**Stambpl1 (AMSH-like protease) in Mus musculus**

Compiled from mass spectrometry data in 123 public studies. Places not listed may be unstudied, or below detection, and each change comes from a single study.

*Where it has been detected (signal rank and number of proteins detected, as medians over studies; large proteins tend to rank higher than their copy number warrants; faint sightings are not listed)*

* bone marrow pro/pre-B cells | no. 940 of 4200 (1 study)
* immortalized bone marrow-derived macrophages | no. 1600 of 4800 (4 studies, 240 to 4100)
* lung adenocarcinoma cells | no. 1800 of 5500 (1 study)
* primary myoblasts | no. 2000 of 6000 (1 study)
* pre-B cells | no. 1500 of 3000 (2 studies, 1000 to 1900)
* lens fiber cells | no. 1400 of 2300 (1 study)
* corpus callosum | no. 2300 of 4500 (1 study)
* colon epithelial cells | no. 2400 of 4700 (1 study)
* IMG microglial cells | no. 3200 of 7700 (2 studies, 3000 to 3300)
* iKras PDAC cells | no. 2600 of 5100 (1 study)
* nucleus accumbens | no. 2700 of 5400 (1 study)
* naive CD4+ T cells | no. 2500 of 4500 (1 study)
* immortalized macrophages | no. 2600 of 4900 (1 study)
* muscle stem cells | no. 3100 of 6900 (1 study)
* small cell lung cancer cells | no. 2900 of 5700 (1 study)
* BV-2 cells | no. 3100 of 6200 (3 studies, 2800 to 3800)
* ML-1 cells | no. 3300 of 7000 (1 study)
* activated CD4+ T cells | no. 2700 of 4600 (2 studies, 2500 to 2900)
* LM3 cells | no. 3000 of 5800 (1 study)
* round spermatids | no. 3100 of 6100 (2 studies, 1800 to 4500)
* tenocytes | no. 3200 of 6200 (1 study)
* T cells | no. 3300 of 6800 (2 studies, 2900 to 3800)
* activated splenocytes | no. 3000 of 5000 (1 study)
* bone marrow-derived macrophages | no. 3800 of 7800 (3 studies, 3600 to 5700)
* thymus | no. 3800 of 7800 (3 studies, 1900 to 3900)
* NIH-3T3 cells | no. 3500 of 6800 (2 studies, 2900 to 4100)
* CD8+ T cells | no. 3600 of 6800 (10 studies, middle half 3400 to 3900)
* RAW264.7 cells | no. 3300 of 5500 (2 studies, 2300 to 4200)
* pancreatic cancer organoids | no. 3200 of 5100 (1 study)
* CD4+ T cells | no. 3700 of 7100 (7 studies, 2700 to 4200)
* microglia | no. 3600 of 6400 (2 studies, 2700 to 4500)
* LLC cells | no. 3300 of 5500 (1 study)
* pericytes | no. 3200 of 5000 (1 study)
* cytotoxic T cells | no. 3700 of 6800 (3 studies, 2900 to 3700)
* spleen B cells | no. 3500 of 5900 (2 studies, 2700 to 4300)
* BMA3.1A7 cells | no. 3500 of 5500 (1 study)
* fibroblasts | no. 4200 of 7900 (1 study)
* B cells | no. 4000 of 6800 (2 studies, 3900 to 4000)
* thalamus | no. 4500 of 8800 (1 study)
* spleen | no. 4000 of 6800 (2 studies, 3700 to 4300)
* Th2 cells | no. 4100 of 7200 (2 studies, 3900 to 4400)
* embryonic fibroblasts | no. 4100 of 6900 (8 studies, middle half 3600 to 4400)
* spinal cord | no. 4100 of 6900 (1 study)
* embryonic stem cells | no. 4300 of 7200 (1 study)
* cortex | no. 4100 of 6700 (1 study)
* mIMCD3 cells | no. 3800 of 5500 (1 study)
* C2C12 cells | no. 4000 of 6100 (2 studies, 3400 to 4600)
* lymph node T cells | no. 4300 of 7000 (1 study)
* hepatoma cells | no. 4800 of 8600 (1 study)
* hippocampus | no. 4300 of 6800 (5 studies, 2300 to 5800)
* subcutaneous adipose tissue | no. 5000 of 8700 (1 study)
* MH22a cells | no. 4200 of 6300 (1 study)
* visceral adipose tissue | no. 5100 of 8700 (1 study)
* lung | no. 5200 of 8200 (2 studies, 3500 to 6800)
* brain | no. 5000 of 7400 (7 studies, 4400 to 5100)
* cultured microglia | no. 4900 of 7000 (1 study)
* cortical neurons | no. 5400 of 8600 (1 study)
* cerebral cortex | no. 5200 of 7900 (2 studies, 4900 to 5500)
* primary neurons | no. 5600 of 9200 (1 study)
* blood progenitor cells | no. 5400 of 8300 (1 study)
* Hepa 1-6 cells | no. 5400 of 7800 (1 study)

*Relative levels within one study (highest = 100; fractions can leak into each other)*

* BV-2 cells 100, microglia 23, cultured microglia 21
* fractions of 4T1 cells: large extracellular vesicles 100, 2800 g pellet 68, small extracellular vesicles 63, blebbisomes 45, down to motile vesicles 27

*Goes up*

* MYCi361 vs untreated, both activated [primary B cells from mouse lymph nodes]: 2× (n=3)
* TLR9 ligand added vs none, in wild-type B cells stimulated with anti-IgM and anti-CD40 [splenic CD23+ B cells from mice, purified and stimulated in vitro]: 1.6× (n=4)
* TLR9 ligand added vs none, in Rock1 knockout B cells stimulated with anti-IgM and anti-CD40 [splenic CD23+ B cells from mice, purified and stimulated in vitro]: 1.5× (n=4)
* wild-type Citrobacter rodentium infection vs uninfected [intestinal epithelial cells isolated from the colon of mice]: 1.3× (n=2)
* Slc6a6 (TauT) knockout vs wild type [Lin-negative leukemia stem cells sorted from spleens of leukemic mice]: 1.5× (n=5)
* Neisseria OMVs (50 µg/mL, 24 h) vs PBS [mouse macrophages in culture]: 2.6× (n=3)
* early diplotene vs late pachytene spermatocytes [sorted male germ cells from mouse testis]: quantified only in Early diplotene (n=3)

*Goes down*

* activated vs naive [primary B cells from mouse lymph nodes]: 2.2× (n=3)
* Dot1l knockout vs wild type [mouse CD8 T cells activated and expanded in culture for 8 days]: 1.6× (n=4)
* Ant2 knockout vs wild type [CD8 T cells from spleen of mice]: quantified only in Wild type (n=5)
* lysolecithin lesion at 7 dpi vs no injection [corpus callosum of mice]: quantified only in 0 dpi control (n=4)
* lysolecithin lesion at 14 dpi vs no injection [corpus callosum of mice]: quantified only in 0 dpi control (n=5)
* APP NL-G-F knock-in vs wild type, 12 months old [CD11b-positive microglia isolated from cerebrum of mice]: 1.7× (n=3)
* 4 weeks vs 1 week of age [spleen of C57BL/6J mice]: 2.1× (n=10)

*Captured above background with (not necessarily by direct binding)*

* TurboID-expressing cells vs untransduced cells, both with biotin and PBS [streptavidin pull-downs of biotinylated proteins from BV-2 mouse microglia expressing TurboID alone vs streptavidin pull-downs of biotinylated proteins from untransduced BV-2 mouse microglia]: quantified only in TurboID PBS (n=3)
* AP-2 alpha immunoprecipitation vs control IgG immunoprecipitation [anti-AP-2 alpha and control IgG immunoprecipitates from cerebellum of 8-week-old wild-type mice]: quantified only in AP-2 alpha IP (n=4)
* MCM2-TurboID pull-down vs control [streptavidin pull-downs of biotinylated proteins from S-phase synchronized mouse NIH3T3 cells]: quantified only in MCM2 (n=2)
* POLE3-TurboID pull-down vs control [streptavidin pull-downs of biotinylated proteins from S-phase synchronized mouse NIH3T3 cells]: quantified only in POLE3 (n=2)
* POLE4-TurboID pull-down vs control [streptavidin pull-downs of biotinylated proteins from S-phase synchronized mouse NIH3T3 cells]: quantified only in POLE4 (n=2)

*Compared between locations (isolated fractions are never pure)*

* MoVes vs small EVs [extracellular vesicles from mouse 4T1 breast cancer cells]: 2× lower (n=3)
* MoVes vs large EVs [extracellular vesicles from mouse 4T1 breast cancer cells]: 4.3× lower (n=3)
* pDC vs cDC2 [Mus musculus]: 4.6× higher (n=4)
* exosomes vs parental cell lysate [Mus musculus T-cell blasts]: 17× higher (n=3)

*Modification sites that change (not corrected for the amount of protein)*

* S242 phosphorylation (Q76N33): BCNU and auranofin (2 h) vs untreated, both stimulated with insulin [3T3-L1 adipocytes differentiated in culture from fibroblasts]: 1.5× lower (n=4)
* S242 phosphorylation (Q76N33): dexamethasone vs untreated, both insulin-stimulated [mouse 3T3-L1 adipocytes differentiated in culture]: 3× lower (n=4)
* S242 phosphorylation (Q76N33): TNF vs untreated, both insulin-stimulated [mouse 3T3-L1 adipocytes differentiated in culture]: 1.6× higher (n=4)
* S242 phosphorylation (Q76N33): dexamethasone vs untreated, both unstimulated [mouse 3T3-L1 adipocytes differentiated in culture]: 4.3× lower (n=4)
* S242 phosphorylation (Q76N33): EPO vs untreated, wild-type JAK2 [mouse Ba/F3 pro-B cells expressing JAK2]: 2.4× lower (n=4)
* S242 phosphorylation (Q76N33): ruxolitinib and EPO vs EPO alone, wild-type JAK2 [mouse Ba/F3 pro-B cells expressing JAK2]: 2.7× higher (n=4)
* S242 phosphorylation (Q76N33): 72 h of epiblast-like cell induction vs untreated [mouse embryonic stem cells (E14TG2a) differentiated towards epiblast-like cells]: quantified only in 0 min (n=4)
* S242 phosphorylation (Q76N33): 450 mOsm/l medium vs 350 mOsm/l control, both at 37 °C [quiescent primary lung fibroblasts from mice, grown to confluence in culture]: 1.3× lower (n=2)
* S242 phosphorylation (Q76N33): Fgfr2 lacking exon 18 overexpression vs GFP [mouse NMuMG mammary epithelial cells stably expressing the indicated construct]: 2.3× higher (n=4)
* S242 phosphorylation (Q76N33): Fgfr2 lacking exon 18 vs full-length Fgfr2 [mouse NMuMG mammary epithelial cells stably expressing the indicated construct]: 1.6× higher (n=4)
* S242 phosphorylation (Q76N33): Fgfr2 lacking exon 18 fused to Bicc1 vs full-length Fgfr2 fused to Bicc1 [mouse NMuMG mammary epithelial cells stably expressing the indicated construct]: 1.7× higher (n=3)